**MINDY1, Ubiquitin carboxyl-terminal hydrolase MINDY-1, Homo sapiens**

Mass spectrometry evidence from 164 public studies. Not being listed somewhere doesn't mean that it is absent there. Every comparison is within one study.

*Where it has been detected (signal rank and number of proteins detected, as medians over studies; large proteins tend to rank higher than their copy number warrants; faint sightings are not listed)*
- platelets [#670 of 3100 (7 studies, 440 to 1400)]
- substantia nigra [#1100 of 5200 (1 study)]
- blood platelets [#820 of 2600 (4 studies, 490 to 2500)]
- kidney cortex [#1700 of 6200 (1 study)]
- pancreatic islets [#1800 of 6900 (1 study)]
- skin organoid epidermis [#2000 of 7100 (1 study)]
- peripheral blood mononuclear cells [#1900 of 6300 (3 studies, 1100 to 3500)]
- melanoma cells [#2100 of 7400 (1 study)]
- iPSC-derived dopaminergic neurons [#2300 of 8800 (1 study)]
- blood neutrophils [#1600 of 4000 (6 studies, 1300 to 2800)]
- neutrophils [#1500 of 3200 (3 studies, 1400 to 1700)]
- TT cells [#2400 of 8100 (1 study)]
- iPSC-derived retinal pigment epithelium [#2500 of 7600 (1 study)]
- trigeminal ganglion [#1400 of 2300 (1 study)]
- brainstem [#1900 of 4000 (1 study)]
- cerebral cortex [#2500 of 6100 (2 studies, 1600 to 3300)]
- intestinal organoid monolayers (Homo sapiens with microbial community) [#2500 of 6300 (1 study)]
- occipital artery [#2100 of 4200 (1 study)]
- white matter [#2000 of 3600 (3 studies, 1200 to 3200)]
- organotypic epidermis [#2700 of 6700 (1 study)]
- hippocampus [#2200 of 4200 (1 study)]
- JJN-3 cells [#3400 of 8400 (1 study)]
- brain [#2600 of 4900 (2 studies, 2000 to 3200)]
- right atrium [#2700 of 5200 (2 studies, 2600 to 2900)]
- intestinal epithelial cell monolayers [#2800 of 5500 (1 study)]
- exocrine pancreas [#2900 of 5800 (2 studies, 2800 to 3000)]
- anterior lens capsule [#2800 of 5500 (1 study)]
- germinal vesicle oocytes [#3000 of 6000 (1 study)]
- monocytes [#2400 of 3900 (1 study)]
- colon goblet cells [#3300 of 6800 (1 study)]
- premotor cortex [#2400 of 3700 (1 study)]
- blood [#2400 of 3400 (1 study)]
- pancreas [#3000 of 5400 (2 studies, 2300 to 3700)]
- prostate cancer organoids [#3400 of 7100 (1 study)]
- jejunal enterocytes [#3200 of 6200 (1 study)]
- retinal pigment epithelium [#3500 of 7100 (1 study)]
- cerebellum [#2500 of 3700 (1 study)]
- left atrium [#3000 of 5300 (1 study)]
- iPSC-derived macrophages [#2600 of 3700 (1 study)]
- frontal cortex [#3100 of 5500 (2 studies, 2400 to 3900)]
- COR-L24 cells [#3900 of 8500 (1 study)]
- pancreatic neuroendocrine neoplasm [#3600 of 7000 (1 study)]
- myocardium [#3300 of 6000 (1 study)]
- left ventricle [#3400 of 6200 (3 studies, 3000 to 3700)]
- jejunal mucosa [#3500 of 6400 (1 study)]
- jejunal enteroids [#3600 of 6700 (1 study)]
- liver [#3500 of 6200 (4 studies, 2300 to 5200)]
- colorectal tumor [#4500 of 10000 (1 study)]
- exocrine pancreas parenchyma [#3600 of 5900 (1 study)]
- kidney [#3100 of 4500 (1 study)]
- articular chondrocytes [#4000 of 7200 (1 study)]
- temporal cortex [#3500 of 5300 (1 study)]
- bronchial epithelial cells [#3500 of 5500 (1 study)]
- T47D cells [#3700 of 5900 (3 studies, 2300 to 4000)]
- medulloblastoma [#4400 of 8200 (1 study)]
- bronchial epithelial cells (Homo sapiens with Severe acute respiratory syndrome-related coronavirus) [#3600 of 5400 (1 study)]
- medulloblastoma tumor [#4400 of 8300 (1 study)]
- cultured breast cell line [#4100 of 6900 (1 study)]
- esophagus [#3800 of 5900 (2 studies, 3500 to 4000)]
- pancreatic stroma [#3600 of 5300 (1 study)]
- bronchial epithelial cells (Homo sapiens with Severe acute respiratory syndrome coronavirus 2) [#3600 of 5400 (1 study)]
- brain organoids (Homo sapiens with Oropouche virus) [#3600 of 5200 (1 study)]
- LP-1 cells [#4500 of 8100 (1 study)]
- liver spheroids [#3800 of 5900 (1 study)]
- enteroids [#4000 of 6300 (1 study)]
- breast [#4300 of 7300 (1 study)]
- NCI-H929 cells [#4700 of 8500 (1 study)]
- colon organoids [#4500 of 7400 (1 study)]
- sperm [#4300 of 6800 (2 studies, 2900 to 5700)]
- lung [#5200 of 9800 (2 studies, 5000 to 5300)]
- HEK293 cells [#5400 of 10000 (2 studies, 4000 to 6700)]
- LS180 cells [#5600 of 11000 (1 study)]
- transplanted colon organoids [#4500 of 6700 (1 study)]
- SK-N-BE(2) cells [#4800 of 7600 (1 study)]
- A549 cells [#4900 of 7900 (1 study)]
- MDA-MB-231 cells [#5400 of 9300 (4 studies, 3700 to 6600)]
- SK-MEL-28 cells [#6000 of 11000 (1 study)]
- OPM-2 cells [#5200 of 8100 (1 study)]
- prefrontal cortex [#5300 of 8500 (1 study)]
- cerebral organoids [#5100 of 7500 (3 studies, 3900 to 5400)]
- SW480 cells [#5500 of 8800 (2 studies, 4800 to 6200)]
- HEK293 Flp-In cells [#5500 of 8400 (1 study)]
- MCF7 cells [#5700 of 8900 (1 study)]
- MD55A3 cells [#5300 of 7700 (1 study)]
- BT-20 cells [#5600 of 8100 (1 study)]
- MDA-MB-468 cells [#6500 of 11000 (1 study)]
- glioblastoma cells [#5800 of 8700 (2 studies, 4600 to 7100)]
- HT-1080 cells [#5700 of 8200 (1 study)]
- 1321N1 cells [#6600 of 11000 (1 study)]

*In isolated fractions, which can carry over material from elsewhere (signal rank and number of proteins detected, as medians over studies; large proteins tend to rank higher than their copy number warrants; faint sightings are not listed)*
- urine, extracellular vesicles [#350 of 1500 (1 study)]
- brain white matter, myelin [#1100 of 4600 (1 study)]

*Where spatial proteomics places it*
- cytosol [SGBS preadipocytes]

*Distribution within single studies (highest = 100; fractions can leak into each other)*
- HCC70 cells 100, MCF7 cells 78, SK-BR-3 cells 66, HCC1187 cells 56, down to BT-549 cells 37
- T47D cells 100, HCC1419 cells 73, MCF7 cells 66, HCC38 cells 49, down to CAL-51 cells 22
- SUM185PE cells 100, MDA-MB-453 cells 91, MDA-MB-468 cells 64, HCC1937 cells 61, down to BT-549 cells 44
- TALL-104 cells 100, 697 cells 62, TMD5 cells 59, KOPN-8 cells 59, down to PF-382 cells 25
- TT cells 100, COR-L24 cells 48, KYSE-270 cells 1, SU.86.86 cells 1

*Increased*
- differentiated epithelial cells of human colon organoids grown in vitro vs stem cells of human colon organoids grown in vitro | differentiated cells vs stem cells | 2-fold (n=3)
- cultured human cells | FBL knockdown vs scrambled control, 96 h | 1.7-fold (n=3)
- human neural stem cells differentiated in culture for 14 days vs human neural stem cells in culture | 14 days of differentiation (PBS) vs undifferentiated | quantified only in PBS (n=3)
- human HEK293T cells | chronic heat stress 39 °C for 4 days vs 37 °C, Hsp90α knockout | 1.8-fold (n=3)
- human HEK293T cells | chronic heat stress 39 °C for 4 days vs 37 °C, Hsp90β knockout | 1.5-fold (n=3)
- human HL-60 acute myeloid leukemia cells | venetoclax-azacitidine resistant subline vs parental | quantified only in resistant (n=4)
- proliferative early-passage human IMR90 lung fibroblasts | serum starvation (0.01% FBS, 1 day) vs complete medium | quantified only in Starvation (n=3)
- human IMR90 lung fibroblasts | replicative senescence vs proliferative | 1.6-fold (n=4)
- human iPSC-derived cells carrying doxycycline-inducible NGN2, cultured feeder-free | day 7 of neuronal induction vs undifferentiated iPSCs | 4.7-fold (n=3)
- human iPSC-derived cells carrying doxycycline-inducible NGN2, cultured feeder-free | day 14 of neuronal induction vs undifferentiated iPSCs | 5-fold (n=3)
- human iPSC-derived cardiomyocytes | day 60 vs day 5 of maturation, cTnC D65A mutant | quantified only in D65A day 60 flat (n=3)
- human induced pluripotent stem cells differentiated into keratinocytes in culture | day 17 of differentiation vs day 0 | 4.3-fold (n=5)
- human KOLF2.1J iPSCs differentiated into neurons in culture | day 10 of neuronal differentiation vs undifferentiated iPSCs | 2.7-fold (n=5)
- human KOLF2.1J iPSCs differentiated into neurons in culture | day 14 of neuronal differentiation vs undifferentiated iPSCs | 2.9-fold (n=5)
- human KOLF2.1J iPSCs differentiated into neurons in culture | day 21 of neuronal differentiation vs undifferentiated iPSCs | 2.7-fold (n=5)
- human KOLF2.1J iPSCs differentiated into neurons in culture | day 28 of neuronal differentiation vs undifferentiated iPSCs | 2.2-fold (n=5)
- human Ff-I01 iPSCs differentiated into hepatocyte-like cells in 2D culture | day 17 of differentiation vs day 0 iPSCs | 2.7-fold (n=2)
- human Ff-I01 iPSCs differentiated into hepatocyte-like cells in 2D culture | day 21 of differentiation vs day 0 iPSCs | 4.9-fold (n=3)
- human jejunal enteroids derived from adult stem cells | basal-out suspension culture vs Matrigel culture, both in differentiation medium for 6 days | 2.7-fold (n=4)
- human jejunal enteroids derived from adult stem cells | apical-out suspension culture vs Matrigel culture, both in differentiation medium for 6 days | 1.9-fold (n=4)
- human MCF7 breast cancer cells | long-term estrogen-deprived (LTED) vs parental, both serum-starved and unstimulated | 1.6-fold (n=3)
- human MCF7 breast cancer cells | long-term estrogen-deprived (LTED) cells in their own estrogen-free medium vs parental cells in normal medium | 2.5-fold (n=3)
- human MCF7 breast cancer cells | long-term estrogen deprivation vs parental regular medium | 2.4-fold (n=3)
- human MDA-MB-231 breast cancer cells | palbociclib (7 days) vs DMSO, in serum-containing medium | 1.3-fold (n=2)
- human MM.1S multiple myeloma cells | palbociclib (24 h) vs DMSO | 1.3-fold (n=2)
- human MM.1S multiple myeloma cells | YKL-06-102 (24 h) vs DMSO | 1.6-fold (n=2)
- human NB1 neuroblastoma cells | ALKAL2 with lorlatinib vs ALKAL2 alone, 24 h | 1.6-fold (n=2)
- human PANC-1 pancreatic cancer cells | RMC-7977 (168 h) vs DMSO | 1.5-fold (n=3)
- human pancreatic ductal adenocarcinoma cells | sotorasib (3 days) vs DMSO | 1.5-fold (n=3)
- human pancreatic ductal adenocarcinoma cells | sotorasib (5 days) vs DMSO | 1.7-fold (n=3)
- human SH-SY5Y neuroblastoma cells | differentiation for 10 days vs undifferentiated, wild type | 1.6-fold (n=3)
- human SW1222 colorectal cancer cells | hypoxia vs normoxia, both at pH 6.4 | 1.6-fold (n=3)
- human SW620 colorectal adenocarcinoma cells vs human SW480 colorectal adenocarcinoma cells | SW620 vs SW480 cells | 1.5-fold (n=3)
- human U1 promonocytic cells latently infected with HIV-1 | prostratin vs untreated | 1.7-fold (n=3)

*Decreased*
- esophageal biopsies from humans | Barrett's esophagus vs normal esophagus | 1.9-fold (n=5)
- human HepG2 hepatoma cells | diclofenac plus interleukin-6 vs interleukin-6 alone | 2.4-fold (n=3)
- human induced pluripotent stem cells 201B7 vs human dermal fibroblasts HDF1388 in culture | iPSC 201B7 vs parental dermal fibroblasts | 2.5-fold (n=3)
- small extracellular vesicles from the supernatant of human iPSC-derived astrocytes | JC polyomavirus infection (day 14) vs mock infection | 2.9-fold (n=4)
- human KOLF2.1J iPSCs differentiated into neurons in culture | day 3 of neuronal differentiation vs undifferentiated iPSCs | 1.7-fold (n=5)
- early-stage non-small cell lung cancer tumours | squamous cell carcinoma vs adenocarcinoma | 1.3-fold (n=32)
- early-stage non-small cell lung cancer tumours | large cell neuroendocrine carcinoma vs adenocarcinoma | 1.5-fold (n=10)
- human MCF7 breast cancer cells | tamoxifen-resistant (TAMR) vs parental, both serum-starved and unstimulated | 1.8-fold (n=3)
- human MDA-MB-231 breast cancer cells | WEHI-092 (10 µM, 24 h) vs DMSO | 1.6-fold (n=5)
- human MDA-MB-231 breast cancer cells | WEHI-092 (6 h) vs DMSO | 1.5-fold (n=5)
- human MDA-MB-231 breast cancer cells | WEHI-092 (24 h) vs DMSO | 1.6-fold (n=5)
- human NCI-H929 multiple myeloma cells | KANSL2 overexpression vs empty-vector control | 1.3-fold (n=4)
- laser-microdissected cells from formalin-fixed prostate tissue of a patient with signet ring cell carcinoma | signet ring carcinoma cells vs non-cancerous epithelial cells | 2.8-fold (n=3)
- human PSN1 pancreatic cancer cells | JNJ-64619178 plus indisulam (96 h) vs DMSO | 2-fold (n=8)
- human induced pluripotent stem cell-derived retinal pigment epithelium monolayers | 48 h after enzymatic dissociation vs undissociated monolayer | 1.6-fold (n=3)
- in vitro differentiated human SGBS adipocytes | 10 µM TBBPA vs DMSO (8 days) | 4.4-fold (n=4)
- in vitro differentiated human SGBS adipocytes | 10 µM TCBPA vs DMSO (8 days) | 3.3-fold (n=4)
- PMA-differentiated human THP-1 macrophages | MVA infection with cytosine arabinoside (12 h) vs mock-infected (12 h) | 1.4-fold (n=2)
- human U251 glioblastoma cells under continuous temozolomide treatment | temozolomide for 21 days vs untreated | 1.5-fold (n=5)
- tissue-engineered human veins | reconditioning with whole blood vs decellularized | 1.4-fold (n=15)
- laser-microdissected formalin-fixed post-mortem human brain tissue | MS chronic inactive lesion vs control white matter | quantified only in control white matter (n=3)

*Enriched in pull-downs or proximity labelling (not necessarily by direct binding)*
- Strep-Tactin pull-downs from human HEK293T cell lysate | ubiquitin pull-down vs empty beads | quantified only in ubiquitin (n=3)
- Strep-Tactin pull-downs from human HEK293T whole cell extract | Strep-tagged ubiquitin pull-down vs empty beads | quantified only in Ub wild type (n=3)

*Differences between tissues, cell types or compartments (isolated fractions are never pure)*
- Homo sapiens | primary adipocytes vs stromal vascular fraction | 1.6-fold higher (n=7)
- cortical brain tissue of healthy adult humans | isolated cerebral vessels vs bulk cortical tissue | 3.5-fold lower (n=4)
- Homo sapiens | low-density vs normal-density neutrophils, both after surgery | 5.4-fold lower (n=4)
- Homo sapiens | islets vs exocrine tissue, non-pregnant | 1.7-fold higher (n=6)

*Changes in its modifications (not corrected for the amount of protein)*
- S103 phosphorylation (Q8N5J2): human BL-2 Burkitt lymphoma cells | 30 min anti-IgM stimulation vs unstimulated, both with DMSO solvent | 1.9-fold higher (n=2)
- S103 phosphorylation (Q8N5J2): washed blood platelets from healthy adult volunteers | CRP-XL (10 µg/ml, 5 min) vs resting | 2.9-fold higher (n=5)
- S103 phosphorylation (Q8N5J2): human BT-474 cells | 10% serum (10 min) vs untreated | 2.6-fold higher (n=4)
- S103 phosphorylation (Q8N5J2): human cardiac myocytes (HCM) in culture | 10% serum (10 min) vs untreated | 2.7-fold higher (n=4)
- S103 phosphorylation (Q8N5J2): human DLD-1 cells | 10% serum (10 min) vs untreated | 4.5-fold higher (n=4)
- S103 phosphorylation (Q8N5J2): human HaCaT cells | 10% serum (10 min) vs untreated | 5.3-fold higher (n=4)
- S103 phosphorylation (Q8N5J2): human HepG2 cells | 10% serum (10 min) vs untreated | 2.8-fold higher (n=4)
- S103 phosphorylation (Q8N5J2): human liver cancer cells | PIM3 overexpression vs control | 1.9-fold lower (n=3)
- S103 phosphorylation (Q8N5J2): human MIA PaCa-2 cells | 10% serum (10 min) vs untreated | 2.2-fold higher (n=4)
- S103 phosphorylation (Q8N5J2): human ML-1 cells | 10% serum (10 min) vs untreated | 3.7-fold higher (n=4)
- S103 phosphorylation (Q8N5J2): human OVCAR5 ovarian cancer cells | cisplatin for 24 h vs untreated, V5-CT45 cells | 2.3-fold lower (n=4)
- S103 phosphorylation (Q8N5J2): human PANC-1 pancreatic carcinoma cells | vvDD-IL2 vaccinia virus infection vs mock | 1.4-fold higher (n=4)
- S103 phosphorylation (Q8N5J2): human skin-derived mast cells cultured from skin | SCF (8 min) vs untreated | 19-fold higher (n=3)
- S103 phosphorylation (Q8N5J2): human skin-derived mast cells cultured from skin | SCF (30 min) vs untreated | 19-fold higher (n=3)
- S103 phosphorylation (Q8N5J2): human skin-derived mast cells cultured from foreskin tissue | SCF (8 min) vs untreated | 19-fold higher (n=3)
- S103 phosphorylation (Q8N5J2): human skin-derived mast cells cultured from foreskin tissue | SCF (30 min) vs untreated | 19-fold higher (n=3)
- S103 phosphorylation (Q8N5J2): human WM239a melanoma cells stably expressing BRAF V600E | trametinib (1 µM, 2 h) vs DMSO | 3.8-fold lower (n=4)
- S441 phosphorylation (Q8N5J2): human hepatocellular carcinoma cells, phosphopeptide-enriched | glucagon vs vehicle | 2-fold higher (n=4)
- S441 phosphorylation (Q8N5J2): human Jurkat T cells | activation for 6 h vs unstimulated | 2.1-fold lower (n=3)
- S441 phosphorylation (Q8N5J2): human MIA PaCa-2 pancreatic cancer cells | MRTX1257 (24 h) vs DMSO | 2.2-fold higher (n=4)
- S441 phosphorylation (Q8N5J2): differentiated human SGBS adipocytes at day 12 | 2 µM rosiglitazone vs solvent control | 6.7-fold higher (n=4)
- S441 phosphorylation (Q8N5J2): differentiated human SGBS adipocytes at day 12 vs human SGBS preadipocytes | differentiated adipocytes (solvent) vs preadipocytes | 2.6-fold higher (n=4)
- S441 phosphorylation (Q8N5J2): human SH-SY5Y neuroblastoma cells, serum-starved for 4 h | 1Ins analog (10 nM, 15 min) vs unstimulated | quantified only in 1Ins analog (n=6)
- S441 phosphorylation (Q8N5J2): human skin-derived mast cells cultured from skin | SCF (8 min) vs untreated | 2.6-fold higher (n=3)
- S441 phosphorylation (Q8N5J2): human skin-derived mast cells cultured from skin | SCF (30 min) vs untreated | 3-fold higher (n=3)
- S441 phosphorylation (Q8N5J2): human skin-derived mast cells cultured from foreskin tissue | SCF (8 min) vs untreated | 2.6-fold higher (n=3)
- S441 phosphorylation (Q8N5J2): human skin-derived mast cells cultured from foreskin tissue | SCF (30 min) vs untreated | 3-fold higher (n=3)
- S441 phosphorylation (Q8N5J2): human U251 glioblastoma cells | 10 µM ALGERNON (72 h) vs untreated | 2.3-fold lower (n=4)